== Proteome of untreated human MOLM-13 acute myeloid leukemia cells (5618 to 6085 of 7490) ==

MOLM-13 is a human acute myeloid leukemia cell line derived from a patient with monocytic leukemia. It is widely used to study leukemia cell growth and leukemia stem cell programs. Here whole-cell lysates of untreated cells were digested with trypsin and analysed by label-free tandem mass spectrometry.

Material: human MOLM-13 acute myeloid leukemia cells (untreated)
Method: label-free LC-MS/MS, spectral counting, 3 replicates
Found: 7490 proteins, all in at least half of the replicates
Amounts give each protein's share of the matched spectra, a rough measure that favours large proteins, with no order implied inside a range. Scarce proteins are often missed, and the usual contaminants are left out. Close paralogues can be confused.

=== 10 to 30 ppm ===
AAK1 – AP2-associated protein kinase 1
ABCA12 – Glucosylceramide transporter ABCA12
ABCA9 – ATP-binding cassette sub-family A member 9
ABCC1 – Multidrug resistance-associated protein 1
ABCC11 – ATP-binding cassette sub-family C member 11
ABL1 – Tyrosine-protein kinase ABL1
ACRBP – Acrosin-binding protein
ACSM3 – Acyl-coenzyme A synthetase ACSM3, mitochondrial
ACSM5 – Acyl-coenzyme A synthetase ACSM5, mitochondrial
ADAM17 – Disintegrin and metalloproteinase domain-containing protein 17
ADAMTS8 – A disintegrin and metalloproteinase with thrombospondin motifs 8
ADAMTSL4 – ADAMTS-like protein 4
ADCY1 – Adenylate cyclase type 1
ADGRB3 – Adhesion G protein-coupled receptor B3
ADGRG6 – Adhesion G-protein coupled receptor G6
ADGRL3 – Adhesion G protein-coupled receptor L3
AGAP2 – Arf-GAP with GTPase, ANK repeat and PH domain-containing protein 2
AK9 – Adenylate kinase 9
ALAS1 – 5-aminolevulinate synthase, non-specific, mitochondrial
ALG9 – Alpha-1,2-mannosyltransferase ALG9
ALK – ALK tyrosine kinase receptor
ANAPC16 – Anaphase-promoting complex subunit 16
ANAPC2 – Anaphase-promoting complex subunit 2
ANKRD55 – Ankyrin repeat domain-containing protein 55
APBA3 – Amyloid-beta A4 precursor protein-binding family A member 3
AQP8 – Aquaporin-8
AR – Androgen receptor
ARAP3 – Arf-GAP with Rho-GAP domain, ANK repeat and PH domain-containing protein 3
ARFGEF3 – Brefeldin A-inhibited guanine nucleotide-exchange protein 3
ARHGAP22 – Rho GTPase-activating protein 22
ARHGAP26 – Rho GTPase-activating protein 26
ARHGAP39 – Rho GTPase-activating protein 39
ARHGEF25 – Rho guanine nucleotide exchange factor 25
ARMC5 – Armadillo repeat-containing protein 5
ARSA – Arylsulfatase A
ART3 – Ecto-ADP-ribosyltransferase 3
ARVCF – Splicing regulator ARVCF
ASB15 – Ankyrin repeat and SOCS box protein 15
ASTL – Astacin-like metalloendopeptidase
ASXL1 – Polycomb group protein ASXL1
ATG2B – Autophagy-related protein 2 homolog B
ATG5 – Autophagy protein 5
ATP6V0A1 – V-type proton ATPase 116 kDa subunit a 1
ATP8B1 – Phospholipid-transporting ATPase IC
ATPAF1 – ATP synthase mitochondrial F1 complex assembly factor 1
AURKAIP1 – Small ribosomal subunit protein mS38
AXDND1 – Axonemal dynein light chain domain-containing protein 1
BANP – Protein BANP
BARHL1 – BarH-like 1 homeobox protein
BCL9L – B-cell CLL/lymphoma 9-like protein
BDP1 – Transcription factor TFIIIB component B'' homolog
BIN3 – Bridging integrator 3
BMP2 – Bone morphogenetic protein 2
BOC – Brother of CDO
BPIFB6 – BPI fold-containing family B member 6
BRAF – Serine/threonine-protein kinase B-raf
BRD7 – Bromodomain-containing protein 7
BRPF1 – Peregrin
BTN3A3 – Butyrophilin subfamily 3 member A3
C17orf58 – UPF0450 protein C17orf58
C2CD6 – Cation channel sperm-associated targeting subunit tau
C9orf40 – Uncharacterized protein C9orf40
CACNA1C – Voltage-dependent L-type calcium channel subunit alpha-1C
CACNA1E – Voltage-dependent R-type calcium channel subunit alpha-1E
CACNB3 – Voltage-dependent L-type calcium channel subunit beta-3
CARNMT1 – Carnosine N-methyltransferase
CASK – Peripheral plasma membrane protein CASK
CASKIN1 – Caskin-1
CBLL1 – E3 ubiquitin-protein ligase Hakai
CCDC110 – Coiled-coil domain-containing protein 110
CCDC125 – Coiled-coil domain-containing protein 125
CCDC13 – Coiled-coil domain-containing protein 13
CCDC158 – Coiled-coil domain-containing protein 158
CCDC18 – Coiled-coil domain-containing protein 18
CCDC39 – Coiled-coil domain-containing protein 39
CCDC57 – Coiled-coil domain-containing protein 57
CCNI2 – Cyclin-I2
CCNT2 – Cyclin-T2
CD46 – Membrane cofactor protein
CD47 – Leukocyte surface antigen CD47
CDC25A – M-phase inducer phosphatase 1
CDH11 – Cadherin-11
CDT1 – DNA replication factor Cdt1
CENPH – Centromere protein H
CENPK – Centromere protein K
CEP120 – Centrosomal protein of 120 kDa
CEP152 – Centrosomal protein of 152 kDa
CEP350 – Centrosome-associated protein 350
CEP63 – Centrosomal protein of 63 kDa
CERK – Ceramide kinase
CFAP99 – Cilia- and flagella-associated protein 99
CGNL1 – Cingulin-like protein 1
CHCHD5 – Coiled-coil-helix-coiled-coil-helix domain-containing protein 5
CHD2 – Chromodomain-helicase-DNA-binding protein 2
CIC – Protein capicua homolog
CIITA – MHC class II transactivator
CKM – Creatine kinase M-type
CLEC16A – Protein CLEC16A
CLVS2 – Clavesin-2
CNN3 – Calponin-3
CNOT11 – CCR4-NOT transcription complex subunit 11
CNPY4 – Protein canopy homolog 4
COCH – Cochlin
COL15A1 – Collagen alpha-1(XV) chain
COMMD5 – COMM domain-containing protein 5
COMMD8 – COMM domain-containing protein 8
COQ4 – Ubiquinone biosynthesis protein COQ4 homolog, mitochondrial
CPA5 – Carboxypeptidase A5
CPNE9 – Copine-9
CR1 – Complement receptor type 1
CRACR2A – EF-hand calcium-binding domain-containing protein 4B
CRK – Adapter molecule crk
CRTC1 – CREB-regulated transcription coactivator 1
CRYZL1 – Quinone oxidoreductase-like protein 1
CSMD3 – CUB and sushi domain-containing protein 3
CTIF – CBP80/20-dependent translation initiation factor
CTSL – Procathepsin L
CUL7 – Cullin-7
CUL9 – Cullin-9
CXorf38 – Uncharacterized protein CXorf38
DCHS2 – Protocadherin-23
DCP1A – mRNA-decapping enzyme 1A
DCP1B – mRNA-decapping enzyme 1B
DDX25 – ATP-dependent RNA helicase DDX25
DHX32 – Putative pre-mRNA-splicing factor ATP-dependent RNA helicase DHX32
DIS3L – DIS3-like exonuclease 1
DLC1 – Rho GTPase-activating protein 7
DLEC1 – Deleted in lung and esophageal cancer protein 1
DNMBP – Dynamin-binding protein
DOCK1 – Dedicator of cytokinesis protein 1
DPM3 – Dolichol-phosphate mannosyltransferase subunit 3
DSCAM – Cell adhesion molecule DSCAM
DUSP12 – Dual specificity protein phosphatase 12
DUSP15 – Dual specificity protein phosphatase 15
DVL1 – Segment polarity protein dishevelled homolog DVL-1
DVL2 – Segment polarity protein dishevelled homolog DVL-2
DYRK3 – Dual specificity tyrosine-phosphorylation-regulated kinase 3
DZIP3 – E3 ubiquitin-protein ligase DZIP3
EEF1AKMT2 – EEF1A lysine methyltransferase 2
EEIG1 – Early estrogen-induced gene 1 protein
EGFLAM – Pikachurin
EIF2AK4 – eIF-2-alpha kinase GCN2
EIF4EBP2 – Eukaryotic translation initiation factor 4E-binding protein 2
ELAPOR2 – Endosome/lysosome-associated apoptosis and autophagy regulator family member 2
ELMOD2 – ELMO domain-containing protein 2
EMB – Embigin
EMID1 – EMI domain-containing protein 1
ENOX1 – Ecto-NOX disulfide-thiol exchanger 1
ERN1 – Serine/threonine-protein kinase/endoribonuclease IRE1
EYA3 – Protein phosphatase EYA3
FADS1 – Acyl-CoA (8-3)-desaturase
FAM117B – Protein FAM117B
FAM13A – Protein FAM13A
FAM149B1 – Primary cilium assembly protein FAM149B1
FAM174B – Membrane protein FAM174B
FAM228B – Protein FAM228B
FAM76B – Protein FAM76B
FAM83H – Protein FAM83H
FAT4 – Protocadherin Fat 4
FBLN2 – Fibulin-2
FBN3 – Fibrillin-3
FBXL21P – Putative F-box/LRR-repeat protein 21
FBXO30 – F-box only protein 30
FBXW7 – F-box/WD repeat-containing protein 7
FDX1 – Adrenodoxin, mitochondrial
FER – Tyrosine-protein kinase Fer
FEZF2 – Fez family zinc finger protein 2
FGD1 – FYVE, RhoGEF and PH domain-containing protein 1
FHDC1 – FH2 domain-containing protein 1
FHIP2B – FHF complex subunit HOOK-interacting protein 2B
FIBP – Acidic fibroblast growth factor intracellular-binding protein
FILIP1L – Filamin A-interacting protein 1-like
FMNL2 – Formin-like protein 2
FN1 – Fibronectin
FNDC1 – Fibronectin type III domain-containing protein 1
FNDC3B – Fibronectin type III domain-containing protein 3B
FRMD4B – FERM domain-containing protein 4B
FRMPD1 – FERM and PDZ domain-containing protein 1
FTH1 – Ferritin heavy chain
GABARAP – Gamma-aminobutyric acid receptor-associated protein
GABRA3 – Gamma-aminobutyric acid receptor subunit alpha-3
GABRB2 – Gamma-aminobutyric acid receptor subunit beta-2
GBP4 – Guanylate-binding protein 4
GDNF – Glial cell line-derived neurotrophic factor
GEMIN6 – Gem-associated protein 6
GFM2 – Ribosome-releasing factor 2, mitochondrial
GNG5 – Guanine nucleotide-binding protein G(I)/G(S)/G(O) subunit gamma-5
GPALPP1 – GPALPP motifs-containing protein 1
GPR155 – Lysosomal cholesterol signaling protein
GRIK5 – Glutamate receptor ionotropic, kainate 5
GUCY1B1 – Guanylate cyclase soluble subunit beta-1
GUCY2C – Guanylyl cyclase C
GUF1 – Translation factor GUF1, mitochondrial
H1-3 – Histone H1.3
HAUS2 – HAUS augmin-like complex subunit 2
HECW1 – E3 ubiquitin-protein ligase HECW1
HERC3 – Probable E3 ubiquitin-protein ligase HERC3
HERC6 – Probable E3 ubiquitin-protein ligase HERC6
HGF – Hepatocyte growth factor
HINT2 – Adenosine 5'-monophosphoramidase HINT2
HINT3 – Adenosine 5'-monophosphoramidase HINT3
HIP1R – Huntingtin-interacting protein 1-related protein
HKDC1 – Hexokinase HKDC1
HLX – H2.0-like homeobox protein
HS1BP3 – HCLS1-binding protein 3
IDH3G – Isocitrate dehydrogenase [NAD] subunit gamma, mitochondrial
IFI44L – Interferon-induced protein 44-like
IFIT1B – Protein IFIT1 homolog B
IFT74 – Intraflagellar transport protein 74 homolog
IGSF1 – Immunoglobulin superfamily member 1
IGSF22 – Immunoglobulin superfamily member 22
IGSF9 – Protein turtle homolog A
IL12B – Interleukin-12 subunit beta
ING1 – Inhibitor of growth protein 1
ISCA2 – Iron-sulfur cluster assembly 2 homolog, mitochondrial
ITGAX – Integrin alpha-X
ITGB4 – Integrin beta-4
ITPRID2 – Protein ITPRID2
JAM2 – Junctional adhesion molecule B
KANSL1 – KAT8 regulatory NSL complex subunit 1
KCND2 – A-type voltage-gated potassium channel KCND2
KCNJ8 – ATP-sensitive inward rectifier potassium channel 8
KCNQ3 – Potassium voltage-gated channel subfamily KQT member 3
KCTD5 – BTB/POZ domain-containing protein KCTD5
KIAA1586 – E3 SUMO-protein ligase KIAA1586
KIF24 – Kinesin-like protein KIF24
KIFAP3 – Kinesin-associated protein 3
KLHL30 – Kelch-like protein 30
KLHL4 – Kelch-like protein 4
KNDC1 – Kinase non-catalytic C-lobe domain-containing protein 1
KNSTRN – Small kinetochore-associated protein
LAD1 – Ladinin-1
LAMC2 – Laminin subunit gamma-2
LATS1 – Serine/threonine-protein kinase LATS1
LDB2 – LIM domain-binding protein 2
LENG1 – Leukocyte receptor cluster member 1
LMBRD1 – Lysosomal cobalamin transport escort protein LMBD1
LMBRD2 – G-protein coupled receptor-associated protein LMBRD2
LMF2 – Lipase maturation factor 2
LMOD3 – Leiomodin-3
LMTK3 – Serine/threonine-protein kinase LMTK3
LNPK – Endoplasmic reticulum junction formation protein lunapark
LRRN3 – Leucine-rich repeat neuronal protein 3
MAP2K7 – Dual specificity mitogen-activated protein kinase kinase 7
MAPK6 – Mitogen-activated protein kinase 6
MAPK8IP3 – C-Jun-amino-terminal kinase-interacting protein 3
MARCHF7 – E3 ubiquitin-protein ligase MARCHF7
MAST1 – Microtubule-associated serine/threonine-protein kinase 1
MAU2 – MAU2 chromatid cohesion factor homolog
MAX – Protein max
MCF2L – Guanine nucleotide exchange factor DBS
MCM9 – DNA helicase MCM9
MED13 – Mediator of RNA polymerase II transcription subunit 13
MEPE – Matrix extracellular phosphoglycoprotein
MICU2 – Calcium uptake protein 2, mitochondrial
MID1 – E3 ubiquitin-protein ligase Midline-1
MINPP1 – Multiple inositol polyphosphate phosphatase 1
MMP19 – Matrix metalloproteinase-19
MMP21 – Matrix metalloproteinase-21
MPL – Thrombopoietin receptor
MRPL51 – Large ribosomal subunit protein mL51
MST1 – Hepatocyte growth factor-like protein
MT-ND3 – NADH-ubiquinone oxidoreductase chain 3
MTIF3 – Translation initiation factor IF-3, mitochondrial
MTRR – Methionine synthase reductase
MYH7 – Myosin-7
MYL1 – Myosin light chain 1/3, skeletal muscle isoform
MYO1B – Unconventional myosin-Ib
MYO6 – Unconventional myosin-VI
NAA20 – N-alpha-acetyltransferase 20
NAA40 – N-alpha-acetyltransferase 40
NALCN – Sodium leak channel NALCN
NANP – N-acylneuraminate-9-phosphatase
NAV3 – Neuron navigator 3
NBEA – Neurobeachin
NCAPH2 – Condensin-2 complex subunit H2
NCK1 – SH2/SH3 adapter protein NCK1
NCKAP5 – Nck-associated protein 5
NDST1 – Bifunctional heparan sulfate N-deacetylase/N-sulfotransferase 1
NDST2 – Bifunctional heparan sulfate N-deacetylase/N-sulfotransferase 2
NDUFB5 – NADH dehydrogenase [ubiquinone] 1 beta subcomplex subunit 5, mitochondrial
NECTIN3 – Nectin-3
NEDD9 – Enhancer of filamentation 1
NFKB2 – Nuclear factor NF-kappa-B p100 subunit
NFKBIZ – NF-kappa-B inhibitor zeta
NHSL2 – NHS-like protein 2
NISCH – Nischarin
NLRP14 – NACHT, LRR and PYD domains-containing protein 14
NOL7 – U3 small nucleolar RNA-associated protein NOL7
NOTCH1 – Neurogenic locus notch homolog protein 1
NPAS1 – Neuronal PAS domain-containing protein 1
NPHS1 – Nephrin
NPR1 – Atrial natriuretic peptide receptor 1
NP_001186032.1 – NT5C1B-RDH14 protein isoform 1
NP_001188503.1 – iron-sulfur protein NUBPL isoform 3
NQO1 – NAD(P)H dehydrogenase [quinone] 1
NR1H4 – Bile acid receptor
NRG1 – Pro-neuregulin-1, membrane-bound isoform
NTRK3 – NT-3 growth factor receptor
NUDT18 – 8-oxo-dGDP phosphatase NUDT18
NUDT4 – Diphosphoinositol polyphosphate phosphohydrolase 2
NYAP1 – Neuronal tyrosine-phosphorylated phosphoinositide-3-kinase adapter 1
OCA2 – P protein
OCRL – Inositol polyphosphate 5-phosphatase OCRL
ODF2 – Outer dense fiber protein 2
OGFOD2 – 2-oxoglutarate and iron-dependent oxygenase domain-containing protein 2
OPA3 – Optic atrophy 3 protein
OPTN – Optineurin
ORC6 – Origin recognition complex subunit 6
OSBPL10 – Oxysterol-binding protein-related protein 10
OSGEPL1 – tRNA N6-adenosine threonylcarbamoyltransferase, mitochondrial
OTUD7B – OTU domain-containing protein 7B
OTULINL – Inactive ubiquitin thioesterase OTULINL
OXA1L – Mitochondrial inner membrane protein OXA1L
PACRG – Parkin coregulated gene protein
PANK3 – Pantothenate kinase 3
PARG – Poly(ADP-ribose) glycohydrolase
PATZ1 – POZ-, AT hook-, and zinc finger-containing protein 1
PCDHGA11 – Protocadherin gamma-A11
PCF11 – Pre-mRNA cleavage complex 2 protein Pcf11
PDE4DIP – Myomegalin
PDGFRB – Platelet-derived growth factor receptor beta
PEAK1 – Inactive tyrosine-protein kinase PEAK1
PEG3 – Paternally-expressed gene 3 protein
PFKFB4 – 6-phosphofructo-2-kinase/fructose-2,6-bisphosphatase 4
PGR – Progesterone receptor
PHEX – Phosphate-regulating neutral endopeptidase PHEX
PHF10 – PHD finger protein 10
PHF2 – Lysine-specific demethylase PHF2
PIEZO1 – Piezo-type mechanosensitive ion channel component 1
PIK3CB – Phosphatidylinositol 4,5-bisphosphate 3-kinase catalytic subunit beta isoform
PLA2G15 – Lysosomal phospholipase A and acyltransferase
PLXNA1 – Plexin-A1
PLXNA3 – Plexin-A3
PM20D1 – N-fatty-acyl-amino acid synthase/hydrolase PM20D1
PMM1 – Phosphomannomutase 1
POM121C/POM121 – Nuclear envelope pore membrane protein POM 121C
POMT1 – Protein O-mannosyl-transferase 1
PPARG – Peroxisome proliferator-activated receptor gamma
PPIP5K1 – Inositol hexakisphosphate and diphosphoinositol-pentakisphosphate kinase 1
PPM1D – Protein phosphatase 1D
PPP1R3D – Protein phosphatase 1 regulatory subunit 3D
PPP1R9A – Neurabin-1
PPRC1 – Peroxisome proliferator-activated receptor gamma coactivator-related protein 1
PRKCH – Protein kinase C eta type
PTPRZ1 – Receptor-type tyrosine-protein phosphatase zeta
PXDNL – Probable oxidoreductase PXDNL
RAB11FIP4 – Rab11 family-interacting protein 4
RALBP1 – RalA-binding protein 1
RALGAPB – Ral GTPase-activating protein subunit beta
RAPGEF1 – Rap guanine nucleotide exchange factor 1
RASAL2 – Ras GTPase-activating protein nGAP
RBAK – RB-associated KRAB zinc finger protein
RBL2 – Retinoblastoma-like protein 2
RBM41 – RNA-binding protein 41
RBM45 – RNA-binding protein 45
RCC1L – RCC1-like G exchanging factor-like protein
RCCD1 – RCC1 domain-containing protein 1
RESF1 – Retroelement silencing factor 1
RFX3 – Transcription factor RFX3
RGS9BP – Regulator of G-protein signaling 9-binding protein
RIMOC1 – RAB7A-interacting MON1-CCZ1 complex subunit 1
RNF14 – E3 ubiquitin-protein ligase RNF14
RNF19A – E3 ubiquitin-protein ligase RNF19A
RNF6 – E3 ubiquitin-protein ligase RNF6
ROBO3 – Roundabout homolog 3
ROMO1 – Reactive oxygen species modulator 1
RRN3 – RNA polymerase I-specific transcription initiation factor RRN3
RTN2 – Reticulon-2
RUSF1 – RUS family member 1
SCAPER – S phase cyclin A-associated protein in the endoplasmic reticulum
SCEL – Sciellin
SCN2A – Sodium channel protein type 2 subunit alpha
SCOC – Short coiled-coil protein
SCYL1 – N-terminal kinase-like protein
SEMA3B – Semaphorin-3B
SEMA4F – Semaphorin-4F
SENP7 – Sentrin-specific protease 7
SERPINA10 – Protein Z-dependent protease inhibitor
SFXN4 – Sideroflexin-4
SGO2 – Shugoshin 2
SIRT3 – NAD-dependent protein deacetylase sirtuin-3, mitochondrial
SIRT6 – NAD-dependent protein deacylase sirtuin-6
SIX4 – Homeobox protein SIX4
SLC15A4 – Solute carrier family 15 member 4
SLC26A6 – Solute carrier family 26 member 6
SLC35B4 – Nucleotide sugar transporter SLC35B4
SLC44A5 – Choline transporter-like protein 5
SLC4A11 – Solute carrier family 4 member 11
SLC4A4 – Electrogenic sodium bicarbonate cotransporter 1
SLC4A5 – Electrogenic sodium bicarbonate cotransporter 4
SLC4A8 – Electroneutral sodium bicarbonate exchanger 1
SLC5A12 – Sodium-coupled monocarboxylate transporter 2
SLC5A2 – Sodium/glucose cotransporter 2
SLC8A2 – Sodium/calcium exchanger 2
SLITRK2 – SLIT and NTRK-like protein 2
SMC1B – Structural maintenance of chromosomes protein 1B
SOX6 – Transcription factor SOX-6
SPATA31D4/SPATA31D3 – Spermatogenesis-associated protein 31D4
STAR – Steroidogenic acute regulatory protein, mitochondrial
STARD8 – StAR-related lipid transfer protein 8
STAT5A – Signal transducer and activator of transcription 5A
STEAP2 – Metalloreductase STEAP2
STIL – SCL-interrupting locus protein
STRIP1 – Striatin-interacting protein 1
STXBP5L – Syntaxin-binding protein 5-like
SUDS3 – Sin3 histone deacetylase corepressor complex component SDS3
SULT1C2 – Sulfotransferase 1C2
SUPT4H1 – Transcription elongation factor SPT4
SYNPO – Synaptopodin
SYT2 – Synaptotagmin-2
TADA1 – Transcriptional adapter 1
TAS1R2 – Taste receptor type 1 member 2
TAS1R3 – Taste receptor type 1 member 3
TBC1D24 – TBC1 domain family member 24
TCHH – Trichohyalin
TLR4 – Toll-like receptor 4
TMBIM6 – Bax inhibitor 1
TMEM126B – Complex I assembly factor TMEM126B, mitochondrial
TMEM132C – Transmembrane protein 132C
TMEM217 – Transmembrane protein 217
TMIGD1 – Transmembrane and immunoglobulin domain-containing protein 1
TMUB1 – Transmembrane and ubiquitin-like domain-containing protein 1
TOR4A – Torsin-4A
TPGS1 – Tubulin polyglutamylase complex subunit 1
TPO – Thyroid peroxidase
TRAK1 – Trafficking kinesin-binding protein 1
TRIP10 – Cdc42-interacting protein 4
TRPA1 – Transient receptor potential cation channel subfamily A member 1
TRPM3 – Transient receptor potential cation channel subfamily M member 3
TRPV4 – Transient receptor potential cation channel subfamily V member 4
TRUB2 – Pseudouridylate synthase TRUB2, mitochondrial
TSPOAP1 – Peripheral-type benzodiazepine receptor-associated protein 1
TSTD1 – Thiosulfate:glutathione sulfurtransferase
TTC21A – Tetratricopeptide repeat protein 21A
TTC36 – Tetratricopeptide repeat protein 36
TTLL4 – Tubulin monoglutamylase TTLL4
TWNK – Twinkle mtDNA helicase
UBE2E3 – Ubiquitin-conjugating enzyme E2 E3
UBN1 – Ubinuclein-1
UBOX5 – RING finger protein 37
UCHL1 – Ubiquitin carboxyl-terminal hydrolase isozyme L1
UFSP2 – Ufm1-specific protease 2
UGGT2 – UDP-glucose:glycoprotein glucosyltransferase 2
USP32 – Ubiquitin carboxyl-terminal hydrolase 32
USP40 – Ubiquitin carboxyl-terminal hydrolase 40
USP42 – Ubiquitin carboxyl-terminal hydrolase 42
WARS2 – Tryptophan--tRNA ligase, mitochondrial
WBP4 – WW domain-binding protein 4
WDR4 – tRNA (guanine-N(7)-)-methyltransferase non-catalytic subunit WDR4
WDR6 – tRNA (34-2'-O)-methyltransferase regulator WDR6
WNT5A – Protein Wnt-5a
XP_001715142.4 – uncharacterized protein C12orf55
XP_001717475.1 – uncharacterized protein LOC285556
XP_001717583.3 – otogelin isoform 1
XP_003403688.3 – neurotrimin-like
XP_003403700.3 – fibrosin-like 1, partial
XP_003846390.1 – transmembrane protein FLJ37396-like
XP_003961007.1 – uncharacterized protein LOC101060770
ZBED5 – Zinc finger BED domain-containing protein 5
ZC3H8 – Zinc finger CCCH domain-containing protein 8
ZFPM2 – Zinc finger protein ZFPM2
ZHX1 – Zinc fingers and homeoboxes protein 1
ZKSCAN2 – Zinc finger protein with KRAB and SCAN domains 2
ZNF268 – Zinc finger protein 268
ZNF280D – Zinc finger protein 280D
ZNF438 – Zinc finger protein 438
ZNF830 – Zinc finger protein 830